# Scaf4 – SR-related and CTD-associated factor 4, Mus musculus

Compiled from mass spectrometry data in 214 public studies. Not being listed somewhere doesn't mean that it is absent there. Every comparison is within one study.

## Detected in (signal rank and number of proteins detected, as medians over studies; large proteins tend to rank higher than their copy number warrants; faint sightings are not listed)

induced regulatory T cells: rank 760 of 3800 (1 study)
mast cells: rank 1200 of 6600 (1 study)
lymph node T cells: rank 1400 of 7000 (1 study)
round spermatids: rank 1400 of 5200 (1 study)
bone marrow inflammatory monocytes: rank 1600 of 6700 (1 study)
hippocampal neurons: rank 2000 of 8000 (1 study)
liver sinusoidal endothelial cells: rank 1900 of 6500 (1 study)
spinal cord macrophages: rank 2300 of 8400 (1 study)
T cells: rank 1900 of 6100 (3 studies, 1800 to 2800)
preMegE bone marrow progenitors: rank 1600 of 4200 (1 study)
spleen B cells: rank 2000 of 5900 (2 studies, 1900 to 2100)
blood progenitor cells: rank 2400 of 8300 (1 study)
BV-2 cells: rank 2100 of 6100 (4 studies, 1500 to 5400)
fibroblasts: rank 1900 of 4800 (1 study)
GT1-7 cells: rank 1800 of 4200 (1 study)
naive CD8+ T cells: rank 1900 of 4700 (2 studies)
preCFU-E bone marrow progenitors: rank 1900 of 4400 (1 study)
activated splenocytes: rank 2000 of 5000 (1 study)
Hoxb8-derived macrophages: rank 1900 of 4300 (1 study)
ML-1 cells: rank 2400 of 7000 (1 study)
CD4+ T cells: rank 2400 of 7100 (6 studies, 1600 to 3900)
bEnd.3 cells: rank 2200 of 5600 (1 study)
activated B cells: rank 2600 of 7800 (2 studies, 1800 to 3300)
intestinal epithelial cells: rank 2500 of 7300 (1 study)
pancreatic epithelial cells: rank 2200 of 5400 (1 study)
LLC cells: rank 2200 of 5500 (1 study)
B cells: rank 2400 of 6000 (3 studies, 2100 to 2400)
blood basophils: rank 1900 of 3700 (1 study)
neural stem cells: rank 2400 of 6200 (2 studies, 1800 to 3100)
microglia: rank 2500 of 6700 (6 studies, 1600 to 3100)
CD8+ T cells: rank 2500 of 6800 (10 studies, middle half 2000 to 2900)
kidney glomerulus: rank 2900 of 8800 (1 study)
Th2 cells: rank 2600 of 7200 (2 studies, 2500 to 2800)
hematopoietic progenitor cells: rank 2500 of 6600 (1 study)
testis: rank 2800 of 7800 (4 studies, 2400 to 4100)
forebrain: rank 2800 of 7600 (1 study)
MutuDC cells: rank 2600 of 6400 (1 study)
IMG microglial cells: rank 2900 of 7700 (2 studies, 2200 to 3600)
primary myoblasts: rank 2400 of 5000 (2 studies, 2200 to 2500)
embryonic stem cells: rank 2400 of 5200 (15 studies, middle half 1800 to 3000)
thymus: rank 3100 of 7900 (2 studies, 1500 to 4700)
neural retina: rank 2800 of 6200 (2 studies, 2400 to 3200)
marginal zone B cells: rank 2500 of 4900 (1 study)
splenic marginal zone B cells: rank 2500 of 4900 (1 study)
blood myeloid cells: rank 2800 of 6000 (1 study)
calvarial osteoblasts: rank 2500 of 4800 (1 study)
late 2-cell embryo: rank 2600 of 5200 (2 studies)
B16-F10 cells: rank 3200 of 7400 (1 study)
Ba/F3 cells: rank 2700 of 5300 (2 studies, 2500 to 2900)
Th17 cells: rank 2900 of 6000 (1 study)
intestine: rank 3400 of 8000 (1 study)
C2C12 cells: rank 2900 of 6100 (2 studies, 2900 to 3000)
liver endothelial cells: rank 2500 of 4100 (1 study)
Neuro-2a cells: rank 3300 of 7200 (2 studies, 2800 to 3800)
lineage-negative bone marrow cells: rank 2500 of 4000 (1 study)
spinal cord stem cell cultures: rank 2700 of 4900 (1 study)
cytotoxic T cells: rank 3200 of 6700 (4 studies, 2500 to 4300)
bone marrow-derived macrophages: rank 3100 of 6300 (5 studies, 1500 to 4300)
J774A.1 cells: rank 3000 of 5900 (1 study)
fetal liver HSPCs: rank 2400 of 3800 (1 study)
KP-1 cells: rank 2400 of 3600 (1 study)
somites: rank 3500 of 7500 (1 study)
cerebellum: rank 3300 of 6900 (3 studies, 2300 to 4500)
pluripotent stem cells: rank 3300 of 7000 (1 study)
mIMCD3 cells: rank 3000 of 5400 (1 study)
posterior presomitic mesoderm: rank 3500 of 7400 (1 study)
cortical neurons: rank 3400 of 6900 (3 studies, 3300 to 3600)
B16 cells: rank 3100 of 5600 (1 study)
embryo head: rank 3500 of 7400 (1 study)
hepatocytes: rank 3500 of 7100 (2 studies, 2800 to 4200)
lung: rank 3700 of 7900 (3 studies, 2500 to 5200)
cortex: rank 3400 of 6700 (1 study)
astrocytes: rank 3300 of 6200 (1 study)
NIH-3T3 cells: rank 3500 of 6800 (2 studies, 2700 to 4200)
glomerular endothelial cells: rank 2700 of 4000 (1 study)
ileum: rank 3300 of 6100 (1 study)
lung neutrophils: rank 2800 of 4200 (1 study)
anterior presomitic mesoderm: rank 3700 of 7500 (1 study)
BMA3.1A7 cells: rank 3200 of 5500 (1 study)
liver: rank 3500 of 6500 (13 studies, middle half 3300 to 4300)
pancreatic cancer cells: rank 3700 of 7100 (1 study)
RAW264.7 cells: rank 3500 of 6200 (1 study)
pancreatic islets: rank 3700 of 7200 (4 studies, 2600 to 4300)
hippocampus: rank 3600 of 6700 (4 studies, 3200 to 4000)
bone marrow neutrophils: rank 2900 of 4200 (1 study)
kidney medullary cells: rank 2900 of 4200 (1 study)
distal colon: rank 3500 of 6000 (1 study)
muscle stem cells: rank 3800 of 6900 (1 study)
cerebral cortex: rank 3800 of 7100 (2 studies, 3600 to 4100)
primary neurons: rank 4400 of 9200 (1 study)
retina: rank 3600 of 6100 (5 studies, 3000 to 4100)
retinal progenitor cells: rank 3200 of 4700 (1 study)
jejunum: rank 4100 of 7600 (2 studies, 3100 to 5000)
peritoneal macrophages: rank 3800 of 6800 (1 study)
late 1-cell embryo: rank 3400 of 5200 (2 studies, 3300 to 3400)
immortalized bone marrow-derived macrophages: rank 3500 of 5600 (2 studies, 3200 to 3800)
brain endothelial cells: rank 3500 of 5500 (1 study)
embryonic fibroblasts: rank 3900 of 6800 (9 studies, middle half 3200 to 4200)
brown adipose tissue: rank 4000 of 7000 (2 studies, 3500 to 4400)
cancer-associated fibroblasts: rank 3600 of 5500 (1 study)
proximal colon: rank 3700 of 5900 (1 study)
small cell lung cancer cells: rank 3700 of 5700 (1 study)
AML cells: rank 3700 of 5600 (1 study)
lung adenocarcinoma cells: rank 3700 of 5500 (1 study)
Hepa 1-6 cells: rank 4400 of 7800 (1 study)
small intestine: rank 4100 of 6900 (1 study)
subcutaneous adipose tissue: rank 4700 of 8700 (1 study)
kidney: rank 4400 of 7400 (5 studies, 3800 to 5700)
spleen: rank 4600 of 8100 (7 studies, 2200 to 6100)
striatum: rank 4800 of 8800 (1 study)
hypothalamus: rank 4000 of 6000 (1 study)
visceral adipose tissue: rank 4900 of 8700 (1 study)
LM3 cells: rank 3900 of 5800 (1 study)
embryo: rank 3900 of 5700 (1 study)
tenocytes: rank 4100 of 6200 (1 study)
hepatoma cells: rank 5000 of 8600 (1 study)
ovary: rank 4500 of 6900 (2 studies, 4100 to 4800)
splenic red pulp macrophages: rank 4400 of 6400 (1 study)
MH22a cells: rank 4400 of 6300 (1 study)
glomeruli: rank 5600 of 9700 (1 study)
brain: rank 5400 of 8900 (4 studies, 4400 to 6000)
thalamus: rank 5400 of 8800 (1 study)
stomach: rank 5200 of 8000 (2 studies, 4900 to 5400)
mammary xenograft tumor (Homo sapiens with Mus musculus): rank 5500 of 8300 (1 study)

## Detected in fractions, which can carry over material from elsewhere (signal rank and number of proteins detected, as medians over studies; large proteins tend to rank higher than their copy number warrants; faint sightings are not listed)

pachytene/diplotene/diakinesis spermatocytes, chromatin: rank 380 of 2000 (1 study)
C2C12 cells, nucleus: rank 640 of 5800 (1 study)
embryonic stem cells, chromatin: rank 920 of 4200 (3 studies, 340 to 2000)
embryonic stem cells, nucleus: rank 1300 of 5400 (2 studies, 1200 to 1300)
pluripotent stem cells, chromatin: rank 1500 of 5600 (1 study)

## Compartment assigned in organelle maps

nucleus, including nuclear pore complex: cortical neurons
nucleus: liver

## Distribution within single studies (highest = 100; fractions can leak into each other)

blastocyst 100, morula 75, 4-cell embryo 72, 8-cell embryo 66, down to MII oocytes 26
microglia 100, BV-2 cells 18, cultured microglia 16
fractions of neural stem cells: nucleus 100, whole 24, cytosol 7

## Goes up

Beng50 vs untreated, wild-type cells [cultured mouse cells with wild-type ZNG1]: quantified only in WT Beng50 (n=4)
CYLD-deficient vs wild-type, day 4 of reprogramming [mouse embryonic fibroblasts and early iPSC colonies during reprogramming with Yamanaka factors]: 1.6× (n=3)
LPS (6 h) vs untreated [immortalized mouse macrophages (wild type)]: 1.7× (n=3)
wild-type Citrobacter rodentium infection vs uninfected [intestinal epithelial cells isolated from the colon of mice]: 1.3× (n=2)
osmotic stress (sucrose 450 mosm/L, 24 h) vs control medium, both Bpgm knockdown [mouse embryonic fibroblast (MEF) cells]: 2.1× (n=5)

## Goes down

Myc knockout vs control [splenic follicular B cells from mice, sorted and activated in culture with anti-IgM and IL-4 for 24 h]: 2.4× (n=3)
activated vs naive [primary B cells from mouse lymph nodes]: 2.1× (n=3)
LPS and IL-4 (24 h) vs naive [CD19+ B cells sorted from lymph nodes of adult C57BL/6 mice]: 1.8× (n=3)
anti-CD40 + IL-4 (40 h) vs naive [B cells purified from lymph nodes of adult C57BL/6 mice]: 1.7× (n=3)
anti-IgM (40 h) vs naive [B cells purified from lymph nodes of adult C57BL/6 mice]: 1.8× (n=3)
anti-IgM + anti-CD40 (40 h) vs naive [B cells purified from lymph nodes of adult C57BL/6 mice]: 2× (n=3)
anti-IgM + anti-CD40 + IL-4 (40 h) vs naive [B cells purified from lymph nodes of adult C57BL/6 mice]: 2.1× (n=3)
anti-IgM + IL-4 (40 h) vs naive [B cells purified from lymph nodes of adult C57BL/6 mice]: 2× (n=3)
Compound 27 Elovl1 inhibitor (5 days) vs vehicle [cytoplasmic fraction of bone marrow cells from INR leukemic mice co-cultured with bone marrow endothelial cells]: 1.6× (n=3)
Compound 27 Elovl1 inhibitor (7 days) vs vehicle [membrane fraction of bone marrow cells from INR leukemic mice co-cultured with bone marrow endothelial cells]: 2.2× (n=3)
4 weeks vs 1 week of age [brain of C57BL/6J mice]: 1.6× (n=9)
2i + LIF medium vs serum + LIF medium [chromatin purified by SPACE from 46C mouse embryonic stem cells]: 1.5× (n=2)
120 h vs 0 h [mouse embryonic stem cell-derived gastruloids]: 1.5× (n=3)
4 weeks vs 1 week of age [kidney of C57BL/6J mice]: 1.7× (n=10)
postnatal day 5 vs day 2 [oocytes isolated from mouse ovaries]: 2× (n=6)
24 h 2D culture of primary hepatocytes vs whole liver [primary hepatocytes isolated from liver of adult male C57BL/6NTac mice and 2D-cultured vs liver of adult male C57BL/6NTac mice]: 3.3× (n=8)

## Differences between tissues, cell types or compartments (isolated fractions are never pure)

nucleus vs whole cell input [mouse neural stem cells]: 4.2× higher (n=4)
nucleus vs cytosol [mouse neural stem cells]: 15× higher (n=4)
exosomes vs parental cell lysate [Mus musculus T-cell blasts]: 11× higher (n=3)
TIS vs parental cell lysate [Mus musculus T-cell blasts]: 7.6× higher (n=3)

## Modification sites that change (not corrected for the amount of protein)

S1161 phosphorylation (Q7TSH6): JAK2 V617F vs wild-type JAK2, both untreated [mouse Ba/F3 pro-B cells expressing JAK2]: 1.6× higher (n=4)
S1161 phosphorylation (Q7TSH6): EPO vs untreated, wild-type JAK2 [mouse Ba/F3 pro-B cells expressing JAK2]: 2.2× lower (n=4)
S1161 phosphorylation (Q7TSH6): ruxolitinib and EPO vs EPO alone, wild-type JAK2 [mouse Ba/F3 pro-B cells expressing JAK2]: 2.3× higher (n=4)
S1161 phosphorylation (Q7TSH6): 72 h of epiblast-like cell induction vs untreated [mouse embryonic stem cells (E14TG2a) differentiated towards epiblast-like cells]: 2.4× higher (n=4)
S1167 phosphorylation (Q7TSH6): EPO vs untreated, wild-type JAK2 [mouse Ba/F3 pro-B cells expressing JAK2]: 2.1× lower (n=4)
S1167 phosphorylation (Q7TSH6): ruxolitinib and EPO vs EPO alone, wild-type JAK2 [mouse Ba/F3 pro-B cells expressing JAK2]: 2.1× higher (n=4)
S154 phosphorylation (Q7TSH6): JAK2 V617F vs wild-type JAK2, both untreated [mouse Ba/F3 pro-B cells expressing JAK2]: 1.9× higher (n=4)
S154 phosphorylation (Q7TSH6): EPO vs untreated, wild-type JAK2 [mouse Ba/F3 pro-B cells expressing JAK2]: 1.5× lower (n=4)
S717 phosphorylation (Q7TSH6): insulin stimulation vs no insulin, both untreated [3T3-L1 adipocytes differentiated in culture from fibroblasts]: 1.5× higher (n=4)
S717 phosphorylation (Q7TSH6): ruxolitinib and EPO vs EPO alone, wild-type JAK2 [mouse Ba/F3 pro-B cells expressing JAK2]: 2× lower (n=4)
S717 phosphorylation (Q7TSH6): Ybx1 shRNA knockdown vs non-targeting shRNA [mouse Ba/F3 pro-B cells expressing JAK2 V617F]: 2× lower (n=4)